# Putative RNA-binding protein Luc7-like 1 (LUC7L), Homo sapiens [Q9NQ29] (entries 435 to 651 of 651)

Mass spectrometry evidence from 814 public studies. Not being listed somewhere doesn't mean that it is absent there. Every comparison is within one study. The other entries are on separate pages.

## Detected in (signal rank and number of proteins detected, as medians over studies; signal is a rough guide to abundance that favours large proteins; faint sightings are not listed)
- AsPC-1 cells | rank 3900 of 6700 (1 study)
- esophagus | rank 3700 of 5900 (2 studies, 3100 to 4200)
- JJN-3 cells | rank 4400 of 8400 (1 study)
- mesangial cells | rank 4000 of 6800 (1 study)
- midbrain organoids | rank 3800 of 6300 (1 study)
- NCI-H929 cells | rank 4500 of 8500 (1 study)
- Ewing sarcoma cells | rank 4100 of 7300 (1 study)
- peripheral blood mononuclear cells | rank 3900 of 6500 (2 studies, 3300 to 4500)
- CA1 region of hippocampus | rank 3600 of 5300 (1 study)
- white matter | rank 4100 of 6900 (1 study)
- testis | rank 3700 of 5700 (1 study)
- liver | rank 3900 of 6300 (2 studies, 2600 to 5300)
- MRC-5 cells (Homo sapiens with Simian adenovirus Y25 with Severe acute respiratory syndrome coronavirus 2) | rank 3800 of 5900 (1 study)
- hepatic stellate cells | rank 4000 of 6400 (1 study)
- MRC-5 cells | rank 3800 of 5900 (1 study)
- ME-1 cells | rank 3800 of 5800 (1 study)
- Huh7 cells (Homo sapiens with SARS coronavirus) | rank 4000 of 6500 (1 study)
- breast | rank 4100 of 6600 (2 studies, 3400 to 4800)
- DKFZ-BT66 cells | rank 3800 of 5700 (1 study)
- dermal microvascular endothelial cells | rank 4100 of 6700 (2 studies, 3800 to 4400)
- kidney tubulointerstitium | rank 4200 of 6800 (1 study)
- memory T cells | rank 3800 of 5500 (1 study)
- GP2d cells | rank 4100 of 6200 (1 study)
- K029A cells | rank 4300 of 6600 (1 study)
- ovarian tumor | rank 4800 of 8100 (2 studies, 4600 to 5000)
- COR-L24 cells | rank 5000 of 8500 (1 study)
- retinal pigment epithelium | rank 4600 of 7100 (1 study)
- pancreatic neuroendocrine neoplasm | rank 4500 of 7000 (1 study)
- HaCaT cells (Homo sapiens with Human alphaherpesvirus 1) | rank 4500 of 6600 (1 study)
- BT-20 cells | rank 5000 of 8100 (1 study)
- intestinal organoid monolayers (Homo sapiens with microbial community) | rank 4400 of 6300 (1 study)
- placenta barrier model | rank 4700 of 7000 (1 study)
- transplanted colon organoids | rank 4600 of 6700 (1 study)
- gastric cancer cell lines | rank 5000 of 7500 (1 study)
- head and neck squamous cell carcinoma tumor | rank 5800 of 9200 (1 study)

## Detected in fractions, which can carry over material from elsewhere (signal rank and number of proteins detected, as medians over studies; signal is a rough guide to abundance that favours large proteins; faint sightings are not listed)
- HEK293 cells, exported nanoparticle-condensate complexes | rank 330 of 2500 (1 study)
- U2OS cells, nucleus | rank 530 of 3100 (1 study)
- HEK293F cells, nucleus | rank 740 of 5100 (1 study)
- BEAS-2B cells, nucleus | rank 670 of 3600 (1 study)
- KE-37 cells, centrosomes | rank 620 of 3000 (1 study)
- IMR-90 cells, soluble fraction | rank 980 of 7100 (1 study)
- naive pluripotent stem cells, chromatin | rank 1200 of 5600 (1 study)
- BEAS-2B cells, cytoplasm | rank 1000 of 3800 (1 study)
- MDA-MB-231 cells, nucleus | rank 1200 of 4600 (1 study)
- engineered vascular tissue, ECM-enriched extract (guanidine) | rank 1600 of 7800 (1 study)
- IMR-90 cells, insoluble fraction | rank 1600 of 7300 (1 study)
- HEK293T cells, microsomes | rank 1800 of 6400 (1 study)

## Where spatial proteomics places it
- nucleus | U2OS cells, NCI-H1568 cells, NCI-H1975 cells, NCI-H2009 cells, NCI-H727 cells, HEK293 cells, SGBS preadipocytes, THP-1 cells, CFBE41o- cells
- nucleosol | HCC827 cells, MCF7 cells, NCI-H322 cells

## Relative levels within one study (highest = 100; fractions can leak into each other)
- bone cancer cell lines 100, autonomic ganglia cancer cell lines 97, endometrium cancer cell lines 90, biliary tract cancer cell lines 84, down to central nervous system cancer cell lines 41
- LCC2 cells 100, MCF7 cells 80, HCC1937 cells 56, BT-549 cells 55, down to HCC70 cells 42
- CAL-51 cells 100, MCF7 cells 89, MDA-MB-157 cells 64, HCC38 cells 56, down to BT-20 cells 39
- MDA-MB-453 cells 100, HCC1937 cells 66, SUM185PE cells 61, MDA-MB-231 cells 46, down to HCC2157 cells 17
- liver sinusoidal endothelial cells 100, Kupffer cells 22, hepatic stellate cells 21, hepatocytes 7
- embryoid bodies 100, induced pluripotent stem cells 89, foreskin fibroblasts 39
- induced pluripotent stem cells 100, RKO cells 68, HT-29 cells 38
- embryonic stem cells 100, embryoid bodies 90, foreskin fibroblasts 51
- embryonic stem cells 100, embryoid bodies 84, foreskin fibroblasts 48
- KG-1a cells 100, PLB-985 cells 92, SET-2 cells 89, KG-1 cells 75, down to ME-1 cells 24
- TT cells 100, SU.86.86 cells 84, KYSE-270 cells 70, COR-L24 cells 46
- induced pluripotent stem cells 100, HUVEC 44, iPSC-derived endothelial cells 31
- Jurkat cells 100, HEK293T cells 90, SK-N-AS cells 67, CAL-33 cells 46
- PH5CH hepatocytes 100, HLE cells 94, HepG2 cells 82, HLF cells 81, down to SNU-182 cells 44
- Jurkat cells 100, SK-MEL-2 cells 82, LPS141 cells 81, MCF7 cells 80, down to NCI-H1975 cells 32
- PANC-1 cells 100, HPAC cells 84, SW1990 cells 67, MIA PaCa-2 cells 58, down to Panc 10.05 cells 41
- MCF7 cells 100, U2OS cells 83, HEK293 cells 72, A549 cells 67, down to LNCaP cells 15
- PH5CH-LTm cells 100, PH5CM-LTb1 cells 91, PH5CH cells 71, HLE cells 67, down to SNU-182 cells 31
- fractions of HEK293T cells: whole 100, microsomes 83, REEP5-positive ER membrane vesicles 41
- fractions of MDA-MB-231 cells: large extracellular vesicles 100, small extracellular vesicles 15, motile vesicles 5, blebbisomes 3

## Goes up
- thalidomide-degrader-resistant vs parental [human A1847 ovarian cancer cells]: 2.1x (n=4)
- EBV infection (2 days) vs uninfected [primary B cells isolated from human peripheral blood and cultured]: 2.3x (n=3)
- EBV infection (4 days) vs uninfected [primary B cells isolated from human peripheral blood and cultured]: 2.4x (n=3)
- EBV infection (7 days) vs uninfected [primary B cells isolated from human peripheral blood and cultured]: 2x (n=3)
- EBV infection (14 days) vs uninfected [primary B cells isolated from human peripheral blood and cultured]: 1.4x (n=3)
- 96 h after BCR stimulation vs before stimulation [primary chronic lymphocytic leukemia B cells from peripheral blood of patients, cultured ex vivo]: quantified only in 96 h (n=6)
- Alzheimer's disease vs healthy control [detergent-insoluble fraction of dorsolateral prefrontal cortex from human post-mortem brain]: 2.1x (n=12)
- indisulam (24 h) vs DMSO [human HCT116 cells]: 1.7x (n=6)
- AAV5 triple transfection (72 h) vs mock transfection [human FreeStyle 293-F (HEK293) suspension cells]: 2.7x (n=3)
- hypoxia (1% O2, 1 week) vs normoxia (21% O2) [human HEK293 wild-type cells]: 1.6x (n=3)
- iPSC 201B7 vs parental dermal fibroblasts [human induced pluripotent stem cells 201B7 vs human dermal fibroblasts HDF1388 in culture]: 9x (n=3)
- lesional psoriasis skin vs healthy control skin [laser-microdissected inner epidermis (excluding stratum corneum) of human skin biopsies]: 1.8x (n=8)
- JC polyomavirus infection (day 14) vs mock infection [small extracellular vesicles from the supernatant of human iPSC-derived astrocytes]: 5.3x (n=4)
- JC polyomavirus infection (day 21) vs mock infection [small extracellular vesicles from the supernatant of human iPSC-derived astrocytes]: 5.7x (n=4)
- day 1 vs day 0 of doxycycline-induced NGN3 differentiation [human NGN3-inducible iPSC-derived neurons (NGN3m line) differentiated in culture]: 1.7x (n=3)
- IFNγ (250 U/ml, 48 h) vs untreated [human MD55A3 melanoma cells]: 2.3x (n=2)
- 5 uM brequinar (24 h) vs DMSO [human PaTu-8902 pancreatic cancer cells]: 1.4x (n=3)
- 500 nM brequinar (7 days) vs DMSO [human PaTu-8902 pancreatic cancer cells]: 1.5x (n=3)
- 5 uM brequinar (7 days) vs DMSO [human PaTu-8902 pancreatic cancer cells]: 1.8x (n=3)
- 1 nM R1881 for 28 h vs DMSO [human VCaP prostate cancer cells after 2 days in hormone-deprived medium]: 1.6x (n=3)

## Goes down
- actinomycin D + nutlin-3a vs untreated [human A549 lung carcinoma cells (lysate)]: 2.5x (n=3)
- bleomycin (60 ug/mL, 72 h) vs DMSO control [human A549 lung adenocarcinoma cells]: 1.7x (n=5)
- day 43 vs day 0 of differentiation [human cerebral organoids derived from stem cells]: 1.4x (n=4)
- day 70 vs day 0 of differentiation [human cerebral organoids derived from stem cells]: 1.4x (n=4)
- day 120 vs day 0 of differentiation [human cerebral organoids derived from stem cells]: 1.5x (n=4)
- differentiated cells vs stem cells [differentiated epithelial cells of human colon organoids grown in vitro vs stem cells of human colon organoids grown in vitro]: 1.5x (n=3)
- cortical organoids (IDMA medium) vs undifferentiated iPSCs [10-week cortical organoids differentiated from human induced pluripotent stem cells vs human induced pluripotent stem cells (UCLiOO017-A-1 line)]: 2x (n=3)
- cortical organoids (BrainPhys medium) vs undifferentiated iPSCs [10-week cortical organoids differentiated from human induced pluripotent stem cells vs human induced pluripotent stem cells (UCLiOO017-A-1 line)]: 5.9x (n=3)
- STM METTL3 inhibitor vs DMSO [cultured human cells]: 1.3x (n=4)
- 120 days of differentiation vs undifferentiated stem cells [human neocortex-derived neuroepithelial stem cell cultures]: 1.7x (n=2)
- gefitinib-resistant HCC827/GR vs parental HCC827 [human HCC827 lung adenocarcinoma cells]: 3.5x (n=3)
- POMGNT1 knockout vs wild type [human HEK293T cells]: 2.8x (n=5)
- DMAC1 knockout vs wild type [human HEK293T cells]: 1.6x (n=3)
- NDUFAF4 knockout vs wild type [human HEK293T cells]: 1.6x (n=3)
- LYSET knockout vs wild type [lysosomes purified from human HEK293T cells]: 2.6x (n=3)
- 14 days on 3D PDMS scaffolds vs day 0 [CD34-positive hematopoietic stem cells from mobilized peripheral blood of healthy donors, expanded in vitro]: 1.6x (n=4)
- day 12 of hepatogenic differentiation vs day 0 undifferentiated [human induced pluripotent stem cells undergoing hepatogenic differentiation]: 4.2x (n=4)
- day 12 of HC3X differentiation vs day 0 undifferentiated [human induced pluripotent stem cells undergoing hepatogenic differentiation]: 6.5x (n=4)
- day 20 of HC3X differentiation vs day 0 undifferentiated [human induced pluripotent stem cells undergoing hepatogenic differentiation]: 7.1x (n=4)
- PHD2 and GSTP1 double knockout vs control [human HT29 colorectal cancer cells]: 1.9x (n=3)
- replicative senescent vs proliferative [NP-40-insoluble fraction of human IMR90 lung fibroblasts]: 1.7x (n=4)
- replicative senescent vs proliferative, both ATP-supplemented [NP-40-insoluble fraction of human IMR90 lung fibroblasts]: 2x (n=4)
- replicative senescent vs proliferative [NP-40-soluble fraction of human IMR90 lung fibroblasts]: 1.6x (n=4)
- replicative senescent vs proliferative, both ATP-supplemented [NP-40-soluble fraction of human IMR90 lung fibroblasts]: 1.7x (n=4)
- replicative senescent vs proliferative [total lysate of human IMR90 lung fibroblasts]: 1.6x (n=4)
- Inflachromene (5 days) vs untreated [proliferative early-passage human IMR90 lung fibroblasts]: 1.6x (n=3)
- induced hepatocytes vs iPSCs, both control [induced hepatocytes differentiated from human iPSCs in culture vs human induced pluripotent stem cells]: 3.6x (n=5)
- Ngn2-induced neurons (18 days) vs hiPSCs [human hiPSC-derived Ngn2-induced neurons vs human hiPSCs]: 1.7x (n=2)
- differentiation time point 10 vs time point 1 [human iPSC-derived NGN2-induced glutamatergic neurons]: 3.9x (n=2)
- ATG12 knockout vs wild type [day-12 induced neurons derived from human H9 embryonic stem cells]: 1.5x (n=3)
- 9 days of differentiation vs undifferentiated iPSCs [human iPSC-derived NGN2-induced glial-free excitatory neurons (igNeurons) differentiated from iPSCs]: 2.8x (n=3)
- day 40 neurons vs undifferentiated iPSCs [human iPSC-derived NGN2-induced glial-free excitatory neurons (igNeurons) differentiated from iPSCs]: 8.9x (n=3)
- day 7 of neuronal induction vs undifferentiated iPSCs [human iPSC-derived cells carrying doxycycline-inducible NGN2, cultured feeder-free]: 1.6x (n=3)
- day 14 of neuronal induction vs undifferentiated iPSCs [human iPSC-derived cells carrying doxycycline-inducible NGN2, cultured feeder-free]: 2x (n=3)
- day 60 vs day 5 of maturation, wild type [human iPSC-derived cardiomyocytes]: 36x (n=3)
- day 60 vs day 5 of maturation, cTnC D65A mutant [human iPSC-derived cardiomyocytes]: 120x (n=3)
- iPSC-derived endothelial cells (day 21) vs undifferentiated iPSCs [human iPSC-derived endothelial cells vs human induced pluripotent stem cells]: 3.1x (n=3)
- day 17 of differentiation vs day 0 [human induced pluripotent stem cells differentiated into keratinocytes in culture]: 3.5x (n=5)
- day 14 of neuronal differentiation vs undifferentiated iPSCs [human KOLF2.1J iPSCs differentiated into neurons in culture]: 1.8x (n=5)
- day 21 of neuronal differentiation vs undifferentiated iPSCs [human KOLF2.1J iPSCs differentiated into neurons in culture]: 1.8x (n=5)
- day 28 of neuronal differentiation vs undifferentiated iPSCs [human KOLF2.1J iPSCs differentiated into neurons in culture]: 1.7x (n=5)
- day 5 vs day 0 of doxycycline-induced NGN3 differentiation [human NGN3-inducible iPSC-derived neurons (NGN3m line) differentiated in culture]: 1.5x (n=3)
- day 5 vs day 3 of doxycycline-induced NGN3 differentiation [human NGN3-inducible iPSC-derived neurons (NGN3m line) differentiated in culture]: 2.2x (n=3)
- HSV-1 (MOI 0.1, 5 days) vs mock infection [human iPSC-derived (KOLF2.1J) neurons differentiated for 21 days]: 1.7x (n=3)
- HSV-1 (MOI 1, 5 days) vs mock infection [human iPSC-derived (KOLF2.1J) neurons differentiated for 21 days]: 2.1x (n=3)
- day 11 of differentiation vs day 0 iPSCs [human Ff-I01 iPSCs differentiated into hepatocyte-like cells in 2D culture]: 1.6x (n=3)
- day 13 of differentiation vs day 0 iPSCs [human Ff-I01 iPSCs differentiated into hepatocyte-like cells in 2D culture]: 2.4x (n=3)
- day 17 of differentiation vs day 0 iPSCs [human Ff-I01 iPSCs differentiated into hepatocyte-like cells in 2D culture]: 5.3x (n=2)
- day 21 of differentiation vs day 0 iPSCs [human Ff-I01 iPSCs differentiated into hepatocyte-like cells in 2D culture]: 4x (n=3)
- chronic BRAF-inhibitor resistant vs parental, both DMSO-treated [human K029A melanoma cells]: 1.3x (n=3)
- LNCaP prostate cancer cells vs benign RWPE-1 cells, both in MEM [human LNCaP prostate cancer cells vs human RWPE-1 benign prostate epithelial cells]: 1.9x (n=3)
- day 15 of differentiation vs day 0, wild type [human LUHMES cells differentiated towards neurons in culture]: 1.8x (n=3)
- PLXNB2 siRNA knockdown vs control siRNA, both as clusters [human MDA-MB-231 breast cancer cells]: 1.6x (n=3)
- palbociclib (7 days) vs DMSO, in serum-containing medium [human MDA-MB-231 breast cancer cells]: 2.5x (n=2)
- palbociclib (7 days) vs DMSO, serum-free medium for the last 24 h [human MDA-MB-231 breast cancer cells]: 2.3x (n=3)
- palbociclib (7 days) vs DMSO [serum-free culture medium of human MDA-MB-231 breast cancer cells]: 1.5x (n=3)
- PMA vs untreated [human MO3.13 oligodendroglial cell line]: 2.4x (n=3)
- 3D neurosphere culture vs 2D monolayer culture [iPSC-derived neural stem cells from human donors]: 1.9x (n=5)
- day 59 duct-like organoids vs day 13 pancreatic progenitors [pancreatic cells differentiated in vitro from human embryonic stem cell line HUES8]: 2.2x (n=3)
- PC3 prostate cancer cells vs benign RWPE-1 cells, both in MEM [human PC3 prostate cancer cells vs human RWPE-1 benign prostate epithelial cells]: 2.3x (n=3)
- day 3 vs day 0 of neuronal induction, 2D culture [human ReNcell neural stem cells differentiated into neurons]: 1.6x (n=2)
- day 8 vs day 0 of neuronal induction, 2D culture [human ReNcell neural stem cells differentiated into neurons]: 2.1x (n=2)
- day 18 vs day 0 of neuronal induction, 2D culture [human ReNcell neural stem cells differentiated into neurons]: 2.1x (n=2)
- day 8 vs day 0 of neuronal induction, 3D culture [human ReNcell neural stem cells differentiated into neurons]: 1.5x (n=2)
- day 18 vs day 0 of neuronal induction, 3D culture [human ReNcell neural stem cells differentiated into neurons]: 1.7x (n=2)
- retinoic acid in 10% FBS for 6 days vs undifferentiated [human SH-SY5Y neuroblastoma cells]: 2.2x (n=3)
- retinoic acid then retinoic acid plus TPA in 10% FBS for 6 days vs undifferentiated [human SH-SY5Y neuroblastoma cells]: 1.7x (n=3)
- retinoic acid in 3% FBS for 6 days vs undifferentiated [human SH-SY5Y neuroblastoma cells]: 1.5x (n=3)
- differentiation for 10 days vs undifferentiated, wild type [human SH-SY5Y neuroblastoma cells]: 1.5x (n=3)
- DOT1L inhibitor plus EZH2 inhibitor vs DMSO [human SU-DHL-6 diffuse large B cell lymphoma cells]: 1.6x (n=4)
- Sertoli cell only syndrome vs obstructive azoospermia with normal spermatogenesis [formalin-fixed paraffin-embedded testis biopsies from men with azoospermia]: 2.7x (n=9)
- aging vs control [human WI-38 fibroblast cells]: 2.8x

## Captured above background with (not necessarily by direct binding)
- XIST RNA FISH+ labeling vs control [streptavidin pull-downs of biotinylated proteins from fixed human cultured cells]: quantified only in XIST FISH+ (n=3)
- LNA phosphorothioate SSO pull-down vs beads alone [streptavidin bead pull-downs from lysates of differentiated human KM571 muscle cells]: quantified only in LNA SSO (n=3)
- BirA*-ARGLU1 pull-down vs BirA* alone, both vehicle-treated [BioID streptavidin pull-downs of BirA*-ARGLU1 from human Flp-In T-REx 293 cells vs streptavidin pull-downs of BirA* control from human Flp-In T-REx 293 cells]: 53x (n=2)
- BirA*-ALKBH5 pull-down vs BirA* alone [streptavidin BioID pull-downs from human HEK293 T-REx Flp-In cells]: quantified only in ALKBH5 bait (n=3)
- BioID2-CLUH vs GFP-BioID2 [streptavidin pull-downs of biotinylated proteins from human HCT116 cells]: 3.2x (n=3)
- AMP-Rlig1 pull-down vs bead control, unstressed cells [pull-downs with recombinant AMP-Rlig1 from lysates of human HEK293 Rlig1-knockout cells vs pull-downs with beads alone from lysates of human HEK293 Rlig1-knockout cells]: 8.1x (n=3)
- K57A-Rlig1 pull-down vs bead control, unstressed cells [pull-downs with recombinant K57A-Rlig1 from lysates of human HEK293 Rlig1-knockout cells vs pull-downs with beads alone from lysates of human HEK293 Rlig1-knockout cells]: 5.5x (n=3)
- AMP-Rlig1 pull-down vs bead control, menadione-treated cells [pull-downs with recombinant AMP-Rlig1 from lysates of human HEK293 Rlig1-knockout cells vs pull-downs with beads alone from lysates of human HEK293 Rlig1-knockout cells]: 8.4x (n=3)
- K57A-Rlig1 pull-down vs bead control, menadione-treated cells [pull-downs with recombinant K57A-Rlig1 from lysates of human HEK293 Rlig1-knockout cells vs pull-downs with beads alone from lysates of human HEK293 Rlig1-knockout cells]: 5x (n=3)
- wild-type eGFP-FUS co-IP vs FLAG-eGFP control co-IP [anti-GFP co-IPs from human HEK293T cells expressing eGFP-tagged proteins]: quantified only in WT FUS (n=3)
- P525L eGFP-FUS co-IP vs FLAG-eGFP control co-IP [anti-GFP co-IPs from human HEK293T cells expressing eGFP-tagged proteins]: quantified only in P525L FUS (n=3)
- ZBTB7A-GFP pull-down vs GFP alone [anti-GFP chromatin pull-downs from human HEK293T cells with doxycycline-induced GFP-tagged protein]: quantified only in ZBTB7A-GFP (n=2)
- lysosomal APEX2 (LAMP1) vs cytosolic APEX2 (NES) [streptavidin pull-downs of APEX2-biotinylated proteins from human HEK293T cells]: 3.8x (n=3)
- APEX2-lamin A fusion vs free APEX2 [streptavidin pull-downs of biotinylated proteins from live human HEK293T cells expressing APEX2 constructs]: quantified only in APEX2-lamin (n=4)
- NUDT5-3xFlag pull-down vs untagged control pull-down [anti-FLAG pull-downs from human HEK293T cells]: 2.1x (n=3, technical repeats)
- GFP-WDFY2 pull-down vs GFP alone [GFP-Trap pull-downs from human hTERT-RPE1 cells stably expressing GFP-WDFY2 vs GFP-Trap pull-downs from human hTERT-RPE1 cells stably expressing GFP]: quantified only in GFP-WDFY2 (n=3)
- anti-DCAF1 pull-down vs IgG pull-down, VPR08 (300)-treated cells [immunoprecipitates from human JJN3 myeloma cells]: quantified only in DCAF1 VPR08 300 (n=3)
- EV RNA-tagged pull-down vs control, 5 h co-incubation [RNA-binding protein pull-downs from human Jurkat T cells co-incubated with EVs from RBE cells]: quantified only in EV RNA 5 h (n=3)
- StcE E447D pull-down vs unenriched lysate [StcE E447D mucin pull-downs from human K562 leukemia cell lysate vs human K562 leukemia cell lysate]: 10x (n=3)
- ERα BAR vs no-primary-antibody control [BAR pull-downs from human MCF7 cells]: quantified only in ERα BAR (n=3)
- ERα pull-down vs IgG, both dTRIM24-treated [RIME pull-downs from human MCF-7 cells]: quantified only in ER dTRIM24 (n=4)
- SRSF7-GFP pull-down vs GFP alone, both with DMSO-free untreated cells [anti-GFP pull-downs from human MDA-MB-231 cells expressing SRSF7-GFP vs anti-GFP pull-downs from human MDA-MB-231 cells expressing GFP]: 6.3x (n=4)
- miniTurbo-mCherry-p62 proximity labelling vs mCherry-p62 without miniTurbo [streptavidin pull-downs of biotinylated proteins from human RPE1 cells stably expressing mCherry-p62]: 2.5x (n=4)
- poly(I:C) vs poly(C) [nucleic acid affinity pull-downs from lysates of human THP-1 cells]: 6.3x (n=4)
- PARP1-GFP pull-down vs GFP alone, unirradiated [anti-GFP pull-downs from human U2OS (FRT) cells expressing GFP-tagged proteins]: quantified only in PARP1 (n=4)

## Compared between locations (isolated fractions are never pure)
- primary adipocytes vs stromal vascular fraction [Homo sapiens]: 2.5x lower (n=7)
- nucleus vs cytoplasm in mock-infected cells [Homo sapiens cultured cells]: 3.2x higher (n=4)
- fibroblasts vs iPSCs [Homo sapiens]: 2.3x lower (n=3)
- foreskin fibroblasts vs H9 embryonic stem cells [Homo sapiens]: 2x lower (n=3)
- foreskin fibroblasts vs HS980 embryonic stem cells [Homo sapiens]: 2.1x lower (n=3)
- nuclear fraction vs cytoplasmic fraction [Homo sapiens HEK293F cells]: 8.1x higher (n=4)
- HT-29 cells vs iPSCs [Homo sapiens]: 2.6x lower (n=3)
- HUVECs vs iPSCs [Homo sapiens]: 2.1x lower (n=3)
- neurites vs somata, wild-type ZNF804A [Homo sapiens iPSC-derived cortical neurons]: 2.1x lower (n=5)
- 100,000 g pellet vs 10,000 g pellet [extracellular vesicles from conditioned medium of human Jurkat cells]: 2.8x higher (n=3)
- CD44-negative GLAST-negative oligodendrocyte-like cells vs CD44-positive GLAST-positive astrocyte-like cells [sorted cells of the IDH1-mutant astrocytoma-derived line LGG275 after growth factor withdrawal]: 1.9x higher (n=3)
- liver sinusoidal endothelial cells vs hepatocytes [Homo sapiens]: 11x higher (n=3)
- nucleus vs cytosol [human neural stem cells]: 1.7x higher (n=4)
- hSYN1::dTomato+ neurons vs SOX2::EGFP+ progenitors at day 40 [Homo sapiens]: 1.4x higher (n=3)
- RKO cells vs iPSCs [Homo sapiens]: 1.5x lower (n=3)
- SCC-25 cells vs HSC-6 cells [Homo sapiens]: 2.7x higher (n=3)
- whole adipose tissue vs stromal vascular fraction [Homo sapiens]: 1.5x lower (n=7)

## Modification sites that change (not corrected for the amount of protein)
- K125 acetylation (Q9NQ29): HDAC3 knockout with catalytically inactive HDAC3 vs wild type [human HAP1 cells]: 1.4x lower (n=3)
- S332 phosphorylation (Q9NQ29): brigatinib (2.5 µM, 1 h) vs untreated [human OVCAR-8 ovarian cancer cells]: 2.3x lower (n=3)
- S332 phosphorylation (Q9NQ29): brigatinib (2.5 µM, 24 h) vs untreated [human OVCAR-8 ovarian cancer cells]: 1.7x lower (n=3)
- S332 phosphorylation (Q9NQ29): 4 days vs 0 min of differentiation [human pluripotent stem cells differentiating into cerebral organoids]: 1.6x higher (n=4)
- S332 phosphorylation (Q9NQ29): 8 days vs 0 min of differentiation [human pluripotent stem cells differentiating into cerebral organoids]: 1.5x higher (n=4)
- S336 phosphorylation (Q9NQ29): DYRK1B-SFB overexpression (doxycycline, 36 h) vs DYRK1B control line [human RPE1 epithelial cells]: 1.5x higher (n=2)
- S336 phosphorylation (Q9NQ29): DYRK1A(WT)-SFB overexpression vs parental [human RPE-1 retinal pigment epithelial cells]: 1.4x lower (n=4)
- S336 phosphorylation (Q9NQ29): 4 days vs 0 min of differentiation [human pluripotent stem cells differentiating into cerebral organoids]: 1.4x higher (n=4)
- S363 phosphorylation (Q9NQ29): calcium ionophore-derived EVs (30 min) vs PBS [human HMEC-1 microvascular endothelial cells]: 1.9x lower (n=3)
- S363 phosphorylation (Q9NQ29): activation for 6 h vs unstimulated [human Jurkat T cells]: 1.8x higher (n=3)
- S363 phosphorylation (Q9NQ29): USP7 inhibitor (4 h) vs untreated [human retinal pigment epithelial cells]: 1.3x lower (n=2)
- S363 phosphorylation (Q9NQ29): okadaic acid vs untreated [human retinal pigment epithelial cells]: 1.5x lower (n=3)
- S363 phosphorylation (Q9NQ29): 2 µM rosiglitazone vs solvent control [differentiated human SGBS adipocytes at day 12]: quantified only in rosiglitazone (n=4)
- S363 phosphorylation (Q9NQ29): differentiated adipocytes (solvent) vs preadipocytes [differentiated human SGBS adipocytes at day 12 vs human SGBS preadipocytes]: quantified only in preadipocytes (n=4)